**Homo sapiens PKD2 – Polycystin-2**

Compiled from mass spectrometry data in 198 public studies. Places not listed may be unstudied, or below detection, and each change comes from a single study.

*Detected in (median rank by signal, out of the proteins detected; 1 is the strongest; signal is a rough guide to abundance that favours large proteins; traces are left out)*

- hepatic stellate cells | #1300 of 6400 (1 study)
- pancreas | #1400 of 6400 (1 study)
- mesangial cells | #1600 of 6800 (1 study)
- Hs 578T cells | #1500 of 5800 (1 study)
- proximal tubular epithelial cells | #1600 of 6400 (1 study)
- valve interstitial cells | #1900 of 7600 (1 study)
- tumor pericytes | #1600 of 5600 (1 study)
- MRC-5 cells | #1800 of 5900 (1 study)
- MRC-5 cells (Homo sapiens with Simian adenovirus Y25 with Severe acute respiratory syndrome coronavirus 2) | #1800 of 5900 (1 study)
- kidney | #2000 of 6400 (1 study)
- HFF-1 cells (Homo sapiens with Human betaherpesvirus 5) | #1700 of 5100 (1 study)
- HFF-1 cells (Homo sapiens with Monkeypox virus) | #1400 of 3000 (1 study)
- ARPE-19 cells | #2300 of 8300 (1 study)
- foreskin fibroblasts | #2200 of 7200 (1 study)
- glioma stem cells | #2500 of 8500 (2 studies, 1300 to 3700)
- HFF-1 cells | #2000 of 5400 (3 studies, 1400 to 5100)
- TIG-3 cells | #2300 of 6700 (1 study)
- LX-2 cells | #2400 of 7300 (2 studies)
- fibroblasts (Homo sapiens with Murine respirovirus) | #2500 of 7300 (1 study)
- osteoblasts | #2500 of 7100 (1 study)
- articular chondrocytes | #2500 of 7200 (1 study)
- BJ fibroblasts | #1500 of 2500 (1 study)
- temporal artery | #2000 of 4200 (1 study)
- bone marrow mesenchymal stromal cells | #2200 of 4800 (2 studies, 1900 to 2500)
- synovial fibroblasts | #2600 of 6000 (1 study)
- UPMM2 cells | #1800 of 3000 (1 study)
- fibroblasts | #2700 of 6800 (5 studies, 2600 to 3200)
- glioblastoma cells | #3100 of 8700 (2 studies, 2300 to 3900)
- dermal fibroblasts | #2600 of 5800 (7 studies, 1400 to 5000)
- HFFF-TERT fibroblasts (Homo sapiens with Human betaherpesvirus 5) | #2900 of 7000 (2 studies, 1900 to 3800)
- thoracic aorta | #2900 of 6800 (1 study)
- bone marrow mesenchymal stem cells | #2900 of 7100 (1 study)
- pancreatic cancer cells | #2200 of 4000 (1 study)
- aortic smooth muscle cells | #2600 of 5300 (1 study)
- HFFF2 cells | #2900 of 6700 (1 study)
- SK-OV-3 cells | #2500 of 4800 (1 study)
- SK-N-SH cells (Homo sapiens with Severe acute respiratory syndrome coronavirus 2) | #2500 of 4600 (1 study)
- N/TERT-1 keratinocytes | #3000 of 6900 (1 study)
- coronary artery smooth muscle cells | #2200 of 3600 (2 studies, 1900 to 2500)
- 1BR3-hTERT cells | #3200 of 7400 (1 study)
- HFFF-TERT fibroblasts | #3100 of 6900 (2 studies, 2800 to 3300)
- UPMM3 cells | #2100 of 3200 (1 study)
- skin fibroblasts | #2400 of 4100 (5 studies, 1800 to 2700)
- cardiac fibroblasts | #2300 of 3900 (1 study)
- ovarian clear cell carcinoma cells | #2900 of 6100 (1 study)
- HFFF-TERT fibroblasts (Homo sapiens with Vaccinia virus) | #3100 of 6900 (2 studies, 2900 to 3400)
- HFFF2 cells (Homo sapiens with Human betaherpesvirus 5) | #3100 of 6800 (1 study)
- fibroblasts (Homo sapiens with Human betaherpesvirus 5) | #3100 of 6900 (1 study)
- osteosarcoma cells | #3200 of 7100 (1 study)
- MEL202 R625G-DEG cells | #3400 of 7900 (1 study)
- A549-ACE2 cells | #3100 of 6300 (1 study)
- SK-MEL-28 cells | #4100 of 11000 (1 study)
- A-498 cells | #3400 of 7400 (1 study)
- iPSC-derived endothelial cells | #3200 of 6700 (1 study)
- kidney tubular epithelial cells | #3800 of 9200 (1 study)
- IMR-90 cells | #3500 of 7500 (1 study)
- HSMM-C3 cells | #2600 of 4100 (1 study)
- kidney tubulointerstitium | #3300 of 6800 (1 study)
- A549 cells (Homo sapiens with Influenza A virus) | #3800 of 8800 (2 studies, 3200 to 4500)
- BJ-5ta cells | #3300 of 6400 (1 study)
- kidney organoids | #2700 of 4200 (1 study)
- soleus muscle | #3200 of 5800 (1 study)
- meibomian gland carcinoma cells | #2600 of 3800 (1 study)
- A549-ACE2 cells (Homo sapiens with Severe acute respiratory syndrome coronavirus 2) | #3400 of 6300 (1 study)
- retinal pigment epithelium | #3600 of 7100 (1 study)
- kidney tubules | #3000 of 5000 (1 study)
- myotubes | #3000 of 4800 (1 study)
- iPSC-derived cardioids | #3000 of 4600 (1 study)
- gingival fibroblasts (Homo sapiens with Human alphaherpesvirus 1) | #3200 of 5200 (1 study)
- astrocytes | #3300 of 5600 (1 study)
- MD55A3 cells | #3900 of 7700 (1 study)
- fibroblasts (Homo sapiens with human cytomegalovirus) | #3600 of 6600 (1 study)
- placenta barrier model | #3800 of 7200 (1 study)
- giant cell tumor of bone cells | #3800 of 7000 (1 study)
- occipital artery | #2900 of 4200 (1 study)
- GSC456 glioblastoma stem cells | #3800 of 7000 (1 study)
- U-87 MG cells | #4100 of 7900 (2 studies, 4000 to 4100)
- Huh7 cells | #4800 of 11000 (1 study)
- hTERT RPE-1 cells | #4100 of 7800 (2 studies, 2900 to 5200)
- astrocytes (Homo sapiens with Human immunodeficiency virus 1 with Severe acute respiratory syndrome coronavirus 2) | #3400 of 5600 (1 study)
- astrocytes (Homo sapiens with Severe acute respiratory syndrome coronavirus 2) | #3400 of 5600 (1 study)
- iPSC-derived astrocytes | #3800 of 6800 (4 studies, 3100 to 4500)
- HFFF-TERT fibroblasts (Homo sapiens with human cytomegalovirus) | #3500 of 5800 (1 study)
- A549-hACE2 cells | #3800 of 6700 (1 study)
- A549-hACE2 cells (Homo sapiens with Severe acute respiratory syndrome coronavirus 2) | #3800 of 6700 (1 study)
- HEK293 Flp-In cells | #4300 of 8400 (1 study)
- HLE-B3 cells | #3200 of 4600 (1 study)
- melanoma cells | #4100 of 7400 (1 study)
- dermal microvascular endothelial cells | #3800 of 6500 (1 study)
- RCC4 cells | #3800 of 6300 (1 study)
- cultured adipocytes | #3700 of 6000 (1 study)
- liver sinusoidal endothelial cells | #4000 of 6800 (1 study)
- skin tumor | #3900 of 6500 (1 study)
- mesenchymal stem cells | #4100 of 7200 (2 studies, 4100 to 4200)
- 1321N1 cells | #5100 of 11000 (1 study)
- A549 cells | #4300 of 7400 (13 studies, middle half 4200 to 4500)
- HT-1080 cells | #4600 of 8500 (2 studies, 4500 to 4700)
- synovial membrane | #4100 of 7000 (1 study)
- embryoid bodies | #4300 of 7200 (1 study)
- heart left ventricle | #3700 of 5500 (1 study)
- iPSC-derived macrophages | #4800 of 9100 (1 study)
- WM239A cells | #4300 of 7200 (1 study)
- A549 cells (Homo sapiens with Simian adenovirus Y25 with Severe acute respiratory syndrome coronavirus 2) | #4100 of 6400 (1 study)
- iPSC-derived cardiomyocytes | #5500 of 11000 (1 study)
- embryonic stem cells | #5200 of 9300 (2 studies, 4700 to 5700)
- PANC-1 cells | #4800 of 7800 (1 study)
- Calu-3 cells (Homo sapiens with Severe acute respiratory syndrome coronavirus 2) | #4700 of 7500 (2 studies, 4600 to 4900)
- HT-29 cells | #4500 of 6800 (1 study)
- HUVEC | #4800 of 7700 (2 studies, 3600 to 6100)
- D283 Med cells | #5400 of 9600 (1 study)
- SH-SY5Y cells | #5200 of 8700 (5 studies, 1400 to 5800)
- cholangiocytes | #4800 of 7500 (1 study)
- induced pluripotent stem cells | #5000 of 7700 (7 studies, 3600 to 5400)
- iPSC-derived neurons | #5000 of 7500 (2 studies, 4500 to 5400)
- T24 cells | #5000 of 7700 (2 studies, 4000 to 6100)
- HEK293 cells | #5300 of 8400 (4 studies, 1300 to 5800)
- renal proximal tubular epithelial cells | #5000 of 7500 (1 study)
- SaOS-2 cells | #4900 of 7000 (1 study)
- KBM-7 cells | #5200 of 7500 (1 study)
- liver endothelial cells | #5500 of 8400 (1 study)
- lentoid bodies | #5600 of 8700 (1 study)
- lung endothelial cells | #5600 of 8500 (1 study)
- CD4+ T cells | #5300 of 7700 (1 study)
- renal proximal tubular epithelial cells (Homo sapiens with BK polyomavirus) | #5300 of 7500 (1 study)
- A375 cells | #5700 of 8500 (2 studies, 5300 to 6100)
- kidney endothelial cells | #5700 of 8500 (1 study)
- SK-MEL-2 cells | #5500 of 8000 (1 study)
- aortic endothelial cells | #5700 of 8600 (1 study)
- MDA-MB-231 cells | #6100 of 9300 (2 studies, 5900 to 6200)
- Flp-In T-REx 293 cells | #5800 of 8300 (1 study)
- brain endothelial cells | #5900 of 8500 (1 study)
- LS180 cells | #6700 of 11000 (1 study)
- MDA-MB-468 cells | #6700 of 11000 (1 study)
- HCT116 cells | #6500 of 9900 (2 studies, 6100 to 6900)

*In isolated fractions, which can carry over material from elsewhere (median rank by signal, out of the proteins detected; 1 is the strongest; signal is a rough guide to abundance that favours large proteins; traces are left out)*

- metastatic melanoma tissue, extracellular vesicles | #670 of 6000 (1 study)
- HEK293T cells, REEP5-positive ER membrane vesicles | #960 of 3700 (1 study)
- fibroblasts, organelles | #1500 of 6700 (1 study)
- fibroblasts, organelles (Homo sapiens with Murine respirovirus) | #1600 of 6700 (1 study)
- IMR-90 cells, insoluble fraction | #2000 of 7300 (1 study)
- fibroblasts, nucleus | #1900 of 6600 (1 study)
- fibroblasts, nucleus (Homo sapiens with Murine respirovirus) | #1900 of 6600 (1 study)

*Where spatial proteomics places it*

- endoplasmic reticulum | MRC-5 cells, fibroblasts, HFFF2 cells, U2OS cells, HEK293 cells, THP-1 cells, A549 cells

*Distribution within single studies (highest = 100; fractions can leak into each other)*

- pleura cancer cell lines 100, soft tissue cancer cell lines 98, kidney cancer cell lines 90, urinary tract cancer cells 79, down to haematopoietic and lymphoid cancer cell lines 28
- BT-549 cells 100, HCC1569 cells 61, HCC70 cells 54, HCC1937 cells 53, down to SK-BR-3 cells 32
- CAL-51 cells 100, MDA-MB-157 cells 85, HCC38 cells 76, BT-20 cells 71, down to HCC1419 cells 40
- hepatic stellate cells 100, liver sinusoidal endothelial cells 7
- foreskin fibroblasts 100, induced pluripotent stem cells 40, embryoid bodies 34
- foreskin fibroblasts 100, embryoid bodies 58, embryonic stem cells 57
- MHH-CALL-3 cells 100, Kasumi-9 cells 94, 697 cells 86, COG-LL-319h cells 85, down to ALL-SIL cells 28
- RPE1 cells 100, U2OS cells 24, HEK293T cells 15, HCT116 cells 13
- fractions of HEK293T cells: REEP5-positive ER membrane vesicles 100, microsomes 43, whole 14
- fractions of HEK293T cells: SEC61b-positive ER membrane vesicles 100, microsomes 14, whole 6

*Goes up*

- extracellular vesicles isolated from human amniotic fluid; term vs second trimester gestation: 2.7x (n=6)
- human ASC/TERT1 adipose-derived mesenchymal stem cells carrying an empty vector; osteogenic induction for 14 days vs growth medium (day 0), mock control cells: 5.8x (n=3)
- cultured human cells; covalent PIN1 inhibitor CL71 vs DMSO: 1.5x (n=2)
- human GSC456 glioblastoma stem cells; YRDC knockdown vs control knockdown, both in high threonine medium: 1.5x (n=4)
- human HCC827 lung adenocarcinoma cells; gefitinib-resistant HCC827/GR vs parental HCC827: 1.6x (n=3)
- human HEK293T cells; chronic heat stress 39 °C for 4 days vs 37 °C, Hsp90β knockout: 4x (n=3)
- human HFF-1 foreskin fibroblasts; HCMV infection (72 h) vs mock, in wild-type cells: 1.7x (n=4)
- human iPSC-derived cardiomyocytes; day 60 vs day 5 of maturation, wild type: 4.1x (n=3)
- human induced pluripotent stem cells differentiated into keratinocytes in culture; day 17 of differentiation vs day 0: 1.8x (n=5)
- human MCF7 breast cancer cells; STARD7 shRNA knockdown vs control shRNA: 1.6x (n=3)
- human MDA-MB-231 breast cancer cells; palbociclib (7 days) vs DMSO, in serum-containing medium: 1.6x (n=2)
- human MDA-MB-231 breast cancer cells; palbociclib (7 days) vs DMSO, serum-free medium for the last 24 h: 1.4x (n=3)
- human PANC-1 pancreatic carcinoma cells; vvDD-IL2 vaccinia virus infection vs mock: 1.3x (n=4)
- human ReNcell neural stem cells differentiated into neurons; day 3 vs day 0 of neuronal induction, 2D culture: 1.4x (n=2)
- human ReNcell neural stem cells differentiated into neurons; day 8 vs day 0 of neuronal induction, 2D culture: 1.6x (n=2)
- human ReNcell neural stem cells differentiated into neurons; day 18 vs day 0 of neuronal induction, 2D culture: 1.9x (n=2)
- human ReNcell neural stem cells differentiated into neurons; day 8 vs day 0 of neuronal induction, 3D culture: 1.4x (n=2)
- human ReNcell neural stem cells differentiated into neurons; day 18 vs day 0 of neuronal induction, 3D culture: 1.4x (n=2)
- in vitro differentiated human SGBS adipocytes; 10 µM TBBPA vs DMSO (8 days): 1.5x (n=4)
- human SH-SY5Y neuroblastoma cells; FT671 vs DMSO, undifferentiated: 1.6x (n=3)
- human U251 glioblastoma cells under continuous temozolomide treatment; temozolomide for 10 days vs untreated: 1.5x (n=5)
- tissue-engineered human veins; reconditioning with whole blood vs decellularized: 1.4x (n=15)

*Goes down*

- adrenal gland tissue from children; adrenocortical tumour vs normal adrenal tissue: 1.7x (n=32)
- 10-week cortical organoids differentiated from human induced pluripotent stem cells vs human induced pluripotent stem cells (UCLiOO017-A-1 line); cortical organoids (IDMA medium) vs undifferentiated iPSCs: quantified only in iPSC (n=3)
- adipocytes differentiated in culture from stromal vascular fraction cells of human subcutaneous adipose tissue; rosiglitazone vs solvent control: 3.3x (n=7)
- laser-microdissected epithelial cells from human fallopian tube lesions and high-grade serous carcinoma; STIL vs FOXJ1-negative epithelium: 2.6x (n=8)
- human HCT116 colorectal cancer cells; BRG1 knockout after 8 months vs early time point: 1.3x (n=2)
- induced hepatocytes differentiated from human iPSCs in culture vs human induced pluripotent stem cells; induced hepatocytes vs iPSCs, both control: quantified only in iPSC control (n=5)
- human hiPSC-derived Ngn2-induced neurons vs human hiPSCs; Ngn2-induced neurons (18 days) vs hiPSCs: 4.2x (n=2)
- H9 human embryonic stem cells differentiating into induced neurons by NGN2 induction; day 12 vs day 0 of neuronal differentiation: 1.4x (n=2)
- human iPSC-derived cells carrying doxycycline-inducible NGN2, cultured feeder-free; day 14 of neuronal induction vs undifferentiated iPSCs: 3.3x (n=3)
- human induced pluripotent stem cells 201B7 vs human dermal fibroblasts HDF1388 in culture; iPSC 201B7 vs parental dermal fibroblasts: 1.9x (n=3)
- human KOLF2.1J iPSCs differentiated into neurons in culture; day 7 of neuronal differentiation vs undifferentiated iPSCs: 2.4x (n=5)
- human KOLF2.1J iPSCs differentiated into neurons in culture; day 10 of neuronal differentiation vs undifferentiated iPSCs: 3.2x (n=5)
- human KOLF2.1J iPSCs differentiated into neurons in culture; day 14 of neuronal differentiation vs undifferentiated iPSCs: 5x (n=5)
- human KOLF2.1J iPSCs differentiated into neurons in culture; day 21 of neuronal differentiation vs undifferentiated iPSCs: 4.6x (n=5)
- human K029A melanoma cells; chronic BRAF-inhibitor resistant vs parental, both DMSO-treated: 1.6x (n=3)
- fresh-frozen tumour tissue from patients with liver or bile duct cancers; hepatocellular carcinoma vs intrahepatic cholangiocarcinoma on normal liver: 2.4x (n=6)
- human MDA-MB-231 triple-negative breast cancer cells; cisplatin-resistant vs cisplatin-sensitive: 1.8x (n=3)
- primary human myotubes differentiated in culture from skeletal muscle myoblasts in serum-free medium; IGF1 supplementation vs none, day 5 of differentiation: 1.5x (n=4)
- primary human myotubes differentiated in culture from skeletal muscle myoblasts in serum-free medium; day 10 vs day 1 of differentiation, with IGF1: 1.5x (n=4)
- human NB1 neuroblastoma cells; ALKAL2 with lorlatinib vs ALKAL2 alone, 24 h: 1.4x (n=2)
- human PaTu-8902 pancreatic cancer cells; 5 uM brequinar (7 days) vs DMSO: 1.6x (n=3)
- human SK-MEL-2 melanoma cells; CDS2 knockout vs control sgRNA: 1.5x (n=4)

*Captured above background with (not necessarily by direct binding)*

- anti-FLAG pull-downs from human HEK293T cells co-expressing PLD3 and FICD; PLD3-FLAG pull-down vs untagged PLD3 control: quantified only in PLD3-FLAG bait (n=3)
- streptavidin pull-downs from ER membrane fractions of human HEK293T cells treated with oleic acid; TurboID-TMEM120A vs TurboID-NES: 4.3x (n=3)
- GFP-Trap pull-downs from lentivirally transduced human HUVECs; mEGFP-SEC22B pull-down vs mEGFP alone pull-down: quantified only in SEC22B-GFP (n=3)
- streptavidin-enriched proteins from human SJSA-1 cells photo-crosslinked with clickable probes; probe 2 vs Navtemadlin alone without probe: quantified only in Probe 2 (n=4)
- biotin-azide Neutravidin pull-downs of photo-crosslinked probe-labelled proteins from human SJSA-1 cells; OB-b3 probe (1 µM) vs null probe (20 µM): quantified only in OB-b3 probe (n=4)
- BioID proximity-labelled proteins from human T-REx HEK293 cells; NS2A BioID vs negative control: quantified only in NS2A (n=3)
- BioID proximity-labelled proteins from human T-REx HEK293 cells; NS4A BioID vs negative control: quantified only in NS4A (n=4)

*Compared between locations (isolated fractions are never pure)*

- Homo sapiens; fibroblasts vs iPSCs: 2.5x higher (n=3)
- Homo sapiens; foreskin fibroblasts vs H9 embryonic stem cells: 1.7x higher (n=3)
- Homo sapiens; foreskin fibroblasts vs HS980 embryonic stem cells: 1.4x higher (n=3)
- human HEK293T cells expressing cleavable epitope-tagged REEP5; microsomes vs cell lysate: 3.1x higher (n=3)
- human neural stem cells; nucleus vs cytosol: 1.5x higher (n=4)

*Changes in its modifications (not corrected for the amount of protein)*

- S125 phosphorylation (Q13563): human ML-1 cells; 10% serum (10 min) vs untreated: 2.2x higher (n=4)
- S125 phosphorylation (Q13563): human RPE1 epithelial cells; DYRK1B-SFB overexpression (doxycycline, 36 h) vs DYRK1B control line: 1.7x higher (n=2)
- S151 phosphorylation (Q13563): human RPE1 epithelial cells; DYRK1B-SFB overexpression (doxycycline, 36 h) vs DYRK1B control line: 2x higher (n=2)
- S151 phosphorylation (Q13563): human RPE-1 retinal pigment epithelial cells; DYRK1A(WT)-SFB overexpression vs parental: 1.5x lower (n=4)
- S151 phosphorylation (Q13563): human RPE-1 retinal pigment epithelial cells; kinase-dead DYRK1A(K188R)-SFB vs wild-type DYRK1A-SFB overexpression: 1.5x higher (n=4)
- S166 phosphorylation (Q13563): human RPE-1 retinal pigment epithelial cells; DYRK1A(WT)-SFB overexpression vs parental: 4.1x higher (n=4)
- S166 phosphorylation (Q13563): human RPE-1 retinal pigment epithelial cells; kinase-dead DYRK1A(K188R)-SFB vs wild-type DYRK1A-SFB overexpression: 3.9x lower (n=4)
- S166 phosphorylation (Q13563): differentiated human SGBS adipocytes at day 12; 2 µM rosiglitazone vs solvent control: 3.9x lower (n=4)
- S166 phosphorylation (Q13563): differentiated human SGBS adipocytes at day 12 vs human SGBS preadipocytes; differentiated adipocytes (solvent) vs preadipocytes: quantified only in solvent (n=4)
- S76 phosphorylation (Q13563): human PANC-1 pancreatic carcinoma cells; vvDD-IL2 vaccinia virus infection vs mock: 1.8x higher (n=4)
- S76 phosphorylation (Q13563): human RPE-1 retinal pigment epithelial cells; DYRK1A(WT)-SFB overexpression vs parental: 1.5x higher (n=4)
- S812 phosphorylation (Q13563): human retinal pigment epithelial cells; USP7 inhibitor (2 h) vs untreated: 1.3x lower (n=3)
- S812 phosphorylation (Q13563): human retinal pigment epithelial cells; okadaic acid vs untreated: 1.4x lower (n=3)
- S812 phosphorylation (Q13563): human RPE-1 retinal pigment epithelial cells; DYRK1A(WT)-SFB overexpression vs parental: 1.7x higher (n=4)
- S812 phosphorylation (Q13563): human RPE-1 retinal pigment epithelial cells; kinase-dead DYRK1A(K188R)-SFB vs wild-type DYRK1A-SFB overexpression: 1.5x lower (n=4)
- S812 phosphorylation (Q13563): differentiated human SGBS adipocytes at day 12; 2 µM rosiglitazone vs solvent control: 13x lower (n=4)
- S829 phosphorylation (Q13563): human RPE-1 retinal pigment epithelial cells; DYRK1A(WT)-SFB overexpression vs parental: 1.6x higher (n=4)
- S829 phosphorylation (Q13563): human RPE-1 retinal pigment epithelial cells; kinase-dead DYRK1A(K188R)-SFB vs wild-type DYRK1A-SFB overexpression: 1.4x lower (n=4)